Bos taurus TES Testin

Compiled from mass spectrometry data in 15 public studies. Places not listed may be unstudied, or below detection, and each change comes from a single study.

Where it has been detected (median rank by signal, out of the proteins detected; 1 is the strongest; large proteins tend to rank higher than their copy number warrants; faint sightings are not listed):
• MDBK cells (Bos taurus with Caprine alphaherpesvirus 1)	#700 of 3100 (1 study)
• MDBK cells	#700 of 3100 (1 study)
• rumen epithelium	#810 of 3000 (1 study)
• myoblasts	#1100 of 4800 (1 study)
• anterior pituitary	#1100 of 3800 (1 study)
• blastocyst	#1200 of 2300 (1 study)
• milk somatic cells	#1000 of 1500 (1 study)
• soft palate epithelial cells (Bos taurus with Foot-and-mouth disease virus)	#1300 of 2400 (1 study)
• granulosa cells	#1700 of 4100 (1 study)
• testis	#1900 of 4400 (1 study)
• arcuate nucleus	#2000 of 4300 (1 study)
• submandibular gland	#2000 of 3100 (1 study)
• kidney	#2600 of 5200 (1 study)

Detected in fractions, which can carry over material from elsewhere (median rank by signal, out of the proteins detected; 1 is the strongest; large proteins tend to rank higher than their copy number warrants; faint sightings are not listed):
• uterine fluid, extracellular vesicles	#200 of 1200 (1 study)
• fetal bovine serum, small extracellular vesicles	#210 of 800 (1 study)
• oviduct, decellularized extracellular matrix	#410 of 2500 (1 study)

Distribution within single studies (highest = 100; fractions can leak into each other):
• oviduct decellularized extracellular matrix 100, ovarian medulla decellularized extracellular matrix 54, endometrium decellularized extracellular matrix 43, ovarian cortex decellularized extracellular matrix 36

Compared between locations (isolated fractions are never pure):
• endometrium vs oviduct — Bos taurus decellularized extracellular matrix — 2.2× lower (n=10)